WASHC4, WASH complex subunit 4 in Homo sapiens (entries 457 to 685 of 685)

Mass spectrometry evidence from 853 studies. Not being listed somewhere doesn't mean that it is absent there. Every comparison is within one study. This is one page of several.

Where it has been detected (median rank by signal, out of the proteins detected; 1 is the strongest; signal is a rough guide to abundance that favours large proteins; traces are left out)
* colon goblet cells: rank 3300 of 6800 (1 study)
* A549-ACE2 cells (Homo sapiens with Severe acute respiratory syndrome-related coronavirus): rank 3000 of 5700 (1 study)
* T-ALL cells: rank 3400 of 7500 (1 study)
* nasal mucosa: rank 2500 of 4000 (1 study)
* frontal cortex: rank 2600 of 4100 (3 studies, 2200 to 3000)
* thoracic aorta: rank 3300 of 6800 (1 study)
* astrocytes (Homo sapiens with Severe acute respiratory syndrome coronavirus 2): rank 3000 of 5600 (1 study)
* breast tumor: rank 2700 of 4600 (3 studies, 2700 to 3200)
* dentate gyrus: rank 2800 of 4900 (1 study)
* HCT116 cells: rank 3500 of 7400 (11 studies, middle half 3300 to 4900)
* SKM-1 cells: rank 3200 of 6000 (1 study)
* embryonic stem cells: rank 3500 of 7200 (5 studies, 2500 to 4500)
* H9 embryonic stem cells: rank 2700 of 4600 (1 study)
* trophoblast stem cells: rank 2900 of 5200 (2 studies, 2500 to 3400)
* CD4+ T cells: rank 3600 of 7700 (2 studies, 2600 to 4600)
* KM12L4a cells: rank 3100 of 5600 (1 study)
* brainstem: rank 2600 of 4000 (1 study)
* astrocytes (Homo sapiens with Human immunodeficiency virus 1 with Severe acute respiratory syndrome coronavirus 2): rank 3100 of 5600 (1 study)
* KM12 cells: rank 3100 of 5500 (2 studies, 2900 to 3200)
* pancreatic duct-like organoids: rank 2700 of 4200 (1 study)
* left ventricle: rank 3100 of 5600 (4 studies, 2200 to 3900)
* DKFZ-BT40 cells: rank 3100 of 5600 (1 study)
* OPM-2 cells: rank 3700 of 8100 (1 study)
* SCaBER cells: rank 3000 of 5400 (1 study)
* HBEC3-KT cells: rank 2800 of 4600 (1 study)
* SU.86.86 cells: rank 3700 of 7900 (1 study)
* left atrium: rank 3000 of 5300 (1 study)
* exocrine pancreas: rank 3200 of 5800 (2 studies, 2700 to 3700)
* UT-7 cells: rank 3200 of 5900 (1 study)
* SK-N-BE(2) cells (Homo sapiens with Human alphaherpesvirus 3): rank 3100 of 5600 (1 study)
* HaCaT cells: rank 3700 of 7700 (2 studies, 3000 to 4400)
* exocrine pancreas parenchyma: rank 3200 of 5900 (1 study)
* bone marrow plasma cells: rank 3200 of 5900 (1 study)
* skeletal muscle: rank 2900 of 4600 (2 studies, 2400 to 3300)
* neural stem cells: rank 3800 of 8400 (2 studies, 3400 to 4300)
* jejunal enteroids: rank 3400 of 6700 (1 study)
* SK-N-BE(2) cells: rank 3400 of 6600 (2 studies, 3200 to 3600)
* 293T cells (Homo sapiens with Severe acute respiratory syndrome coronavirus 2): rank 3700 of 7600 (1 study)
* LGG275 astrocytoma cells: rank 3100 of 5300 (1 study)
* 293T cells: rank 3700 of 7600 (1 study)
* naive T cells: rank 3100 of 5400 (1 study)
* hippocampus: rank 3100 of 5300 (1 study)
* CA1 region of hippocampus: rank 3100 of 5300 (1 study)
* bladder cancer cell lines: rank 3000 of 4900 (1 study)
* intestinal organoid monolayers (Homo sapiens with microbial community): rank 3400 of 6300 (1 study)
* peripheral blood leukocytes: rank 2700 of 4100 (1 study)
* HT-29 cells: rank 3900 of 8300 (4 studies, 3300 to 4600)
* Burkitt lymphoma tumor: rank 3000 of 4900 (1 study)
* OV231 cells: rank 3700 of 7200 (1 study)
* Mono-Mac-6 cells: rank 3400 of 6000 (1 study)
* HFF cells infected with parasites (Toxoplasma gondii with Homo sapiens): rank 2800 of 4000 (1 study)
* trophectoderm-like cells: rank 4000 of 8600 (1 study)
* HEK293 Flp-In cells: rank 4000 of 8400 (1 study)
* NT2-D1 cells: rank 3000 of 4800 (1 study)
* DU145 cells: rank 3400 of 6200 (2 studies, 3200 to 3700)
* MM6 cells: rank 3400 of 5900 (1 study)
* oral squamous cell carcinoma: rank 3000 of 4600 (1 study)
* skin tumor: rank 3500 of 6500 (1 study)
* HEK293 cells: rank 3700 of 7100 (24 studies, middle half 3000 to 4200)
* MOLT-4 cells: rank 3300 of 5600 (2 studies, 2600 to 4000)
* transplanted colon organoids: rank 3000 of 4700 (1 study)
* Huh7 cells (Homo sapiens with Severe acute respiratory syndrome coronavirus 2): rank 3900 of 7600 (1 study)
* HEL92.1.7 cells: rank 3400 of 5800 (1 study)
* jejunal mucosa: rank 3600 of 6400 (1 study)
* ovarian carcinoma: rank 3000 of 4400 (1 study)
* stem cell-derived islets: rank 3100 of 4700 (1 study)
* breast: rank 3500 of 5900 (1 study)
* THP-1 cells (Homo sapiens with Semliki Forest virus): rank 3200 of 4900 (1 study)
* prostate cancer organoids: rank 3800 of 7100 (1 study)
* iPSC-derived cardiomyocytes: rank 3700 of 6500 (3 studies, 3000 to 4600)
* OVCAR-3 cells: rank 4300 of 8700 (2 studies, 4100 to 4400)
* cardiac organoids: rank 3700 of 6600 (1 study)
* HEL cells: rank 3400 of 5500 (1 study)
* tonsil: rank 3300 of 5000 (1 study)
* neural progenitor cells: rank 3900 of 7300 (3 studies, 3500 to 4400)
* SK-MEL-239 cells: rank 3200 of 4700 (1 study)
* KMS-34 cells: rank 3200 of 4700 (1 study)
* colorectal adenoma: rank 3400 of 5200 (2 studies, 3100 to 3600)
* T-REx-293 cells: rank 4400 of 8900 (1 study)
* jejunal enterocytes: rank 3700 of 6200 (1 study)
* LNCaP AI cells: rank 3800 of 6700 (1 study)
* DKFZ-BT66 cells: rank 3500 of 5700 (1 study)
* right atrium: rank 3400 of 5200 (2 studies, 3300 to 3600)
* HCT-15 cells: rank 3500 of 5400 (1 study)
* Flp-In T-REx 293 cells: rank 4400 of 8300 (1 study)
* double-positive cells: rank 3700 of 5800 (1 study)
* LP-1 cells: rank 4400 of 8100 (1 study)
* neurons: rank 3800 of 5800 (1 study)
* iPSC-derived dopaminergic neurons: rank 4600 of 8800 (1 study)
* pluripotent stem cells: rank 3700 of 5600 (1 study)
* iPSC-derived midbrain dopaminergic neurons: rank 4200 of 6800 (2 studies, 3400 to 4900)
* telencephalic organoids: rank 3900 of 5900 (1 study)
* KM12SM cells: rank 4200 of 6700 (1 study)
* KM12C cells: rank 4200 of 6800 (1 study)
* PEO1 cells: rank 4100 of 6300 (1 study)
* choroid plexus organoids: rank 4200 of 6300 (1 study)
* LS174T cells: rank 4200 of 6000 (1 study)
* iPSC-derived cardiac cells: rank 4500 of 6800 (1 study)
* EBC-1 cells: rank 4600 of 7100 (1 study)
* hippocampal graft (Homo sapiens with Mus musculus): rank 5000 of 7600 (1 study)

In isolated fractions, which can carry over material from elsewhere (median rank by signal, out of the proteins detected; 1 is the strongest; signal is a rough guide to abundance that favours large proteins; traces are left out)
* iPSC-derived motor neurons, synaptosomes: rank 430 of 3300 (1 study)
* fibroblasts, organelles (Homo sapiens with Murine respirovirus): rank 740 of 6700 (1 study)
* RT4 cells, amyloid fraction: rank 350 of 1300 (1 study)
* fibroblasts, organelles: rank 800 of 6700 (1 study)
* cerebral cortex, sarkosyl-insoluble fraction: rank 460 of 1800 (1 study)
* spinal cord, synaptoneurosomes: rank 870 of 5500 (1 study)
* metastatic melanoma tissue, extracellular vesicles: rank 910 of 6000 (1 study)
* angular gyrus, sarkosyl-insoluble fraction: rank 1100 of 7500 (1 study)
* AMO-1 cells, cell surface: rank 710 of 3400 (1 study)
* 16HBE14o- cells, microvesicles: rank 790 of 3800 (1 study)
* 16HBE14o- cells, microvesicles (Homo sapiens with Mycobacteroides abscessus): rank 960 of 4500 (1 study)
* H1299 cells, nuclear inclusions: rank 900 of 3300 (1 study)
* MM.1S cells, cell surface: rank 870 of 2900 (1 study)
* cerebral cortex, synaptoneurosomes: rank 1300 of 5400 (1 study)
* vascular smooth muscle cells, extracellular vesicles: rank 1100 of 3900 (1 study)
* fibroblasts, cytosol (Homo sapiens with Murine respirovirus): rank 1600 of 5900 (1 study)
* fibroblasts, cytosol: rank 1700 of 6100 (1 study)
* engineered vascular tissue, ECM-enriched extract (guanidine): rank 2000 of 7800 (1 study)
* engineered vascular tissue, soluble extract: rank 2200 of 8100 (1 study)

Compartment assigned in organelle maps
* dense cytosol (UniProt gives early endosome): MRC-5 cells
* plasma membrane (UniProt gives early endosome): HFFF2 cells
* endoplasmic reticulum/sarcoplasmic reticulum (UniProt gives early endosome): iPSC-CMs

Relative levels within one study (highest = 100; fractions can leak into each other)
* pleura cancer cell lines 100, thyroid cancer cells 87, kidney cancer cell lines 72, central nervous system cancer cell lines 61, down to autonomic ganglia cancer cell lines 29
* Kupffer cells 100, liver sinusoidal endothelial cells 97, hepatic stellate cells 90, hepatocytes 34
* foreskin fibroblasts 100, induced pluripotent stem cells 30, embryoid bodies 29
* RKO cells 100, induced pluripotent stem cells 77, HT-29 cells 51
* foreskin fibroblasts 100, embryoid bodies 49, embryonic stem cells 40
* foreskin fibroblasts 100, embryoid bodies 71, embryonic stem cells 47
* ML-2 cells 100, OCI-AML3 cells 92, MOLM-13 cells 90, Kasumi-1 cells 88, down to HEL92.1.7 cells 30
* SK-MEL-3 cells 100, SH-4 cells 81, G-361 cells 78, RPMI-7951 cells 76, down to SK-MEL-1 cells 35
* foreskin fibroblasts 100, 2102Ep cells 54, embryonic stem cells 38
* HUVEC 100, iPSC-derived endothelial cells 77, induced pluripotent stem cells 42
* RPE1 cells 100, U2OS cells 75, HEK293T cells 67, HCT116 cells 48
* HuH-1 cells 100, PLC/PRF/5 cells 97, SNU-182 cells 90, HLE cells 80, down to Hep3B cells 43
* MCF7 cells 100, SK-MEL-2 cells 87, BLM cells 86, SK-MEL-147 cells 73, down to K562 cells 44
* AsPC-1 cells 100, SW1990 cells 66, PANC-1 cells 53, Panc 10.05 cells 53, down to MIA PaCa-2 cells 36
* HuH-1 cells 100, PLC/PRF/5 cells 97, SNU-182 cells 89, HLE cells 80, down to Hep3B cells 43
* fractions of neural stem cells: cytosol 100, whole 77, nucleus 31

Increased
* human Calu-3 cells; SARS-CoV-2 infection (24 h) vs mock: 1.4x (n=3)
* engineered cardiac microtissues from human embryonic stem cell-derived cardiomyocytes and fibroblasts; hESC-macrophage engraftment vs no macrophages, day 3: 1.7x (n=7)
* human neocortex-derived neuroepithelial stem cell cultures; 60 days of differentiation vs undifferentiated stem cells: 1.6x (n=3)
* embryoid bodies differentiated from human HS980 embryonic stem cells vs human HS980 embryonic stem cells; embryoid body differentiation vs undifferentiated stem cells: 1.5x (n=3)
* human HT-1080 cells; PSTK knockout vs wild type, both treated with BSO: 1.7x (n=5)
* human hiPSC-derived Ngn2-induced neurons vs human hiPSCs; Ngn2-induced neurons (18 days) vs hiPSCs: 3.1x (n=2)
* H9 human embryonic stem cells differentiating into induced neurons by NGN2 induction; day 10 vs day 0 of neuronal differentiation: 1.3x (n=2)
* H9 human embryonic stem cells differentiating into induced neurons by NGN2 induction; day 12 vs day 0 of neuronal differentiation: 1.4x (n=2)
* human iPSC-derived cells carrying doxycycline-inducible NGN2, cultured feeder-free; day 7 of neuronal induction vs undifferentiated iPSCs: 2.1x (n=3)
* human iPSC-derived cells carrying doxycycline-inducible NGN2, cultured feeder-free; day 14 of neuronal induction vs undifferentiated iPSCs: 2.3x (n=3)
* human iPSC-derived endothelial cells vs human induced pluripotent stem cells; iPSC-derived endothelial cells (day 21) vs undifferentiated iPSCs: 1.9x (n=3)
* human KOLF2.1J iPSCs differentiated into neurons in culture; day 10 of neuronal differentiation vs undifferentiated iPSCs: 1.7x (n=5)
* human KOLF2.1J iPSCs differentiated into neurons in culture; day 14 of neuronal differentiation vs undifferentiated iPSCs: 1.6x (n=5)
* human KOLF2.1J iPSCs differentiated into neurons in culture; day 21 of neuronal differentiation vs undifferentiated iPSCs: 1.5x (n=5)
* human jejunal enteroids derived from adult stem cells; apical-out suspension culture vs Matrigel culture, both in differentiation medium for 6 days: 1.7x (n=4)
* lysosomes isolated by Lyso-IP from human K562 CRISPRi cells (total lysosomal extract); ATP6V1E1 knockdown vs non-targeting control: 1.6x (n=3)
* immortalized human KM155C25 skeletal muscle satellite cells; differentiation day 3 (72 h) vs proliferating myoblasts (day -1): 1.3x (n=3)
* immortalized human KM155C25 skeletal muscle satellite cells; differentiation day 4 (96 h) vs proliferating myoblasts (day -1): 1.4x (n=3)
* liver tissue from patients with hepatocellular carcinoma; hepatocellular carcinoma tumor vs adjacent non-tumor tissue: 1.7x (n=124)
* human LUHMES cells differentiated towards neurons in culture; day 15 of differentiation vs day 0, wild type: 1.7x (n=3)
* membrane proteins from human lung adenocarcinoma cell lines; CL1-5 cell line vs CL1-0 cell line: 4.7x (n=3)
* human iPSC-derived patterned motor neurons; differentiation time point 10 vs time point 1: 4.2x (n=2)
* human ReNcell neural stem cells differentiated into neurons; day 8 vs day 0 of neuronal induction, 2D culture: 1.5x (n=2)
* human ReNcell neural stem cells differentiated into neurons; day 18 vs day 0 of neuronal induction, 2D culture: 1.5x (n=2)
* human ReNcell neural stem cells differentiated into neurons; day 8 vs day 0 of neuronal induction, 3D culture: 1.4x (n=2)
* human ReNcell neural stem cells differentiated into neurons; day 18 vs day 0 of neuronal induction, 3D culture: 1.5x (n=2)
* human SH-SY5Y neuroblastoma cells; retinoic acid (7 days) vs vehicle: 2.3x (n=3)

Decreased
* primary B cells isolated from human peripheral blood and cultured; EBV infection (2 days) vs uninfected: 1.4x (n=3)
* primary B cells isolated from human peripheral blood and cultured; EBV infection (4 days) vs uninfected: 1.6x (n=3)
* primary B cells isolated from human peripheral blood and cultured; EBV infection (7 days) vs uninfected: 1.6x (n=3)
* primary B cells isolated from human peripheral blood and cultured; EBV infection (14 days) vs uninfected: 1.6x (n=3)
* primary B cells isolated from human peripheral blood and cultured; EBV infection (28 days) vs uninfected: 1.6x (n=3)
* purified blood neutrophil granulocytes from humans; leukocyte adhesion deficiency vs healthy: 1.9x (n=3)
* human cerebral organoids derived from stem cells; day 43 vs day 0 of differentiation: 1.4x (n=4)
* primary chronic lymphocytic leukemia B cells from peripheral blood of patients, cultured ex vivo; 24 h after BCR stimulation vs before stimulation: 2.1x (n=6)
* primary chronic lymphocytic leukemia B cells from peripheral blood of patients, cultured ex vivo; 48 h after BCR stimulation vs before stimulation: 1.6x (n=6)
* human HCT-116 colon cancer cells; CB039 (24 h) vs DMSO: 1.5x (n=4)
* lysosomes purified from human HEK293T cells; LYSET knockout vs wild type: 2.6x (n=3)
* hepatic progenitor cells (day 9 of differentiation) derived from human embryonic stem cells; HNF4A SUMO consensus motif mutant (K365R, D367A) vs wild type, at day 9: 1.9x (n=4)
* human iPSC-derived NGN2-induced glutamatergic neurons; differentiation time point 10 vs time point 1: 6.8x (n=2)
* human induced pluripotent stem cells 201B7 vs human dermal fibroblasts HDF1388 in culture; iPSC 201B7 vs parental dermal fibroblasts: 2.3x (n=3)
* human Ff-I01 iPSCs differentiated into hepatocyte-like cells in 2D culture; day 7 of differentiation vs day 0 iPSCs: 1.5x (n=3)
* human MDA-MB-231 breast cancer cells; Melbourne Medium vs conventional DMEM, both in 2D culture: 1.6x (n=4)
* human PANC-1 pancreatic carcinoma cells; vvDD-IL2 vaccinia virus infection vs mock: 1.3x (n=4)
* tissue-engineered human veins; reconditioning with whole blood vs decellularized: 1.4x (n=15)

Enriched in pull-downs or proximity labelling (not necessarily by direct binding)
* anti-FLAG pull-downs from human 293 cells transfected with FLAG-AK2 vs anti-FLAG pull-downs from human 293 cells transfected with empty vector; FLAG-AK2 pull-down vs empty vector pull-down, both SDA crosslinked in cells: 2.1x (n=3)
* glutathione-Sepharose pull-downs from human 293T cell lysate; GST-Spike tail (1237-1273) pull-down vs GST alone: 6.1x (n=3)
* streptavidin pull-downs of BioID-labelled proteins from human Flp-In T-REx 293 cells; PIH1D1 BioID vs EGFP BioID, with FBS: 2.1x (n=3)
* streptavidin pull-downs of BioID-labelled proteins from human Flp-In T-REx 293 cells; RPAP3 BioID vs EGFP BioID, with FBS: 2x (n=3)
* anti-FLAG pull-downs from human HaCaT keratinocytes expressing FLAG-tagged dengue virus envelope protein; wild-type envelope pull-down vs control pull-down: quantified only in HaCaT WT E (n=3)
* streptavidin pull-downs of APEX2-biotinylated proteins from human HEK293 Flp-In cells; DOR-APEX2 pull-down vs cytoplasmic GFP-APEX2 pull-down, both with non-targeting siRNA: 2.5x (n=3)
* anti-HA pull-downs from human HEK293 cells; CPOX-HA pull-down vs mock: quantified only in CPOX-HA (n=4)
* streptavidin pull-downs of biotinylated proteins from human Flp-In T-REx 293 cells expressing TurboID fusions; TurboID-TMEM192 vs cytosolic TurboID-NES, both after starvation and replenishment: 9.3x (n=3)
* pull-downs from the cytoplasmic fraction of DSP-crosslinked human HEK293-F cells; anti-CCT3 IP vs mock IgG IP, cytoplasmic fraction: quantified only in cytoplasm CCT3 (n=4)
* pull-downs from the nuclear fraction of DSP-crosslinked human HEK293-F cells; anti-CCT3 IP vs mock IgG IP, nuclear fraction: quantified only in nucleus CCT3 (n=4)
* Strep-Tactin pull-downs from human HEK293T cell lysate; H1.2 pull-down vs empty beads: 40x (n=3)
* anti-GFP BiCAP pull-downs from human HEK293T cells co-expressing V1 and V2 constructs; FAM134B BiCAP pull-down vs control vector pull-down: 3x (n=3)
* anti-GFP BiCAP pull-downs from human HEK293T cells co-expressing V1 and V2 constructs; FAM134B BiCAP pull-down vs control vector pull-down, both with Torin 1: 3.6x (n=3)
* anti-FLAG pull-downs from human HEK293T cells; FLAG-USP19 pull-down vs FLAG-MXRA8 pull-down: 2.9x (n=4)
* streptavidin pull-downs of biotinylated proteins from human MRC-5/hTERT lung fibroblasts expressing TurboID fusions; IFNAR1-TurboID vs Lyn11-GFP-TurboID, no IFN-α2: 18x (n=2)
* streptavidin pull-downs of biotinylated proteins from human MRC-5/hTERT lung fibroblasts expressing TurboID fusions; IFNAR1-TurboID vs Lyn11-GFP-TurboID, both with IFN-α2 for 20 min: 17x (n=3)
* streptavidin pull-downs of biotinylated proteins from human MRC-5/hTERT lung fibroblasts expressing TurboID fusions; IFNAR1-TurboID vs Lyn11-GFP-TurboID, both with IFN-α2 for 60 min: 17x (n=3)
* streptavidin pull-downs of biotinylated proteins from human MRC-5/hTERT lung fibroblasts expressing TurboID fusions; IFNAR2-TurboID vs Lyn11-GFP-TurboID, both with IFN-α2 for 20 min: 5x (n=3)
* GFP-Trap pull-downs from human RPE1-hTERT cells expressing GFP-LEO1; GFP-LEO1 pull-down vs blocked beads, UV-irradiated cells: quantified only in LEO1 UV (n=4)
* StcE E447D mucin pull-downs from human SK-BR-3 breast cancer cell lysate vs human SK-BR-3 breast cancer cell lysate; StcE E447D pull-down vs unenriched lysate: 37x (n=3)
* streptavidin pull-downs from human U87MG glioma cells; surface-biotinylated capture vs control capture, normoxia: quantified only in Surface normoxia (n=3)
* streptavidin pull-downs from human U87MG glioma cells; surface-biotinylated capture vs control capture, hypoxia: quantified only in Surface hypoxia (n=3)

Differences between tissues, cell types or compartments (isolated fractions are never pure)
* Homo sapiens; embryonal carcinoma cells vs foreskin fibroblasts: 1.7x lower (n=3)
* Homo sapiens; primary adipocytes vs stromal vascular fraction: 1.6x lower (n=7)
* archival FFPE triple-negative breast cancer tissue, laser-microdissected cellular neighborhoods; immune-enriched vs tumor-enriched cellular neighborhood: 1.7x higher (n=4)
* Homo sapiens CD4+ T cells; nucleus vs cytosol, resting cells: 3.4x lower (n=3)
* Homo sapiens CD4+ T cells; membrane/organelle fraction vs cytosol, resting cells: 2x lower (n=3)
* Homo sapiens; embryonic stem cells vs foreskin fibroblasts: 2.6x lower (n=3)
* Homo sapiens; fibroblasts vs iPSCs: 3.3x higher (n=3)
* Homo sapiens; foreskin fibroblasts vs H9 embryonic stem cells: 2.4x higher (n=3)
* Homo sapiens; foreskin fibroblasts vs HS980 embryonic stem cells: 2.1x higher (n=3)
* Homo sapiens foreskin fibroblasts; nuclear vs cytoplasmic fraction, mock-infected: 3.8x lower (n=3)
* Homo sapiens; immortalized HCMEC/D3 cells vs primary HBMVEC: 1.5x lower (n=3)
* human HEK293T cells expressing cleavable epitope-tagged REEP5; microsomes vs cell lysate: 1.7x lower (n=3)
* human HEK293T cells expressing cleavable epitope-tagged SEC61b; microsomes vs cell lysate: 1.4x lower (n=3)
* Homo sapiens; hepatic stellate cells vs hepatocytes: 2.7x higher (n=3)
* Homo sapiens; HT-29 cells vs iPSCs: 1.4x lower (n=3)
* Homo sapiens; HUVECs vs iPSCs: 2.4x higher (n=3)
* Homo sapiens iPSC-derived cortical neurons; neurites vs somata, wild-type ZNF804A: 2x higher (n=5)
* Homo sapiens; liver sinusoidal endothelial cells vs hepatocytes: 2.8x higher (n=3)
* human neural stem cells; nucleus vs whole cell input: 2.5x lower (n=4)
* human neural stem cells; nucleus vs cytosol: 3.3x lower (n=4)
* Homo sapiens; RKO cells vs iPSCs: 1.3x higher (n=3)

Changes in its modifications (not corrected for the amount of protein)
* S7 phosphorylation (Q2M389): human ACHN kidney cancer cells with scrambled shRNA; 24 h after ionizing irradiation vs not irradiated, scrambled shRNA: 19x lower (n=4)
* S7 phosphorylation (Q2M389): human BL-2 Burkitt lymphoma cells; 30 min anti-IgM stimulation vs unstimulated, both with DMSO solvent: 1.6x higher (n=2)
* Y491 phosphorylation (Q2M389): human WM239a melanoma cells stably expressing BRAF V600E; trametinib (1 µM, 2 h) vs DMSO: 6.8x higher (n=4)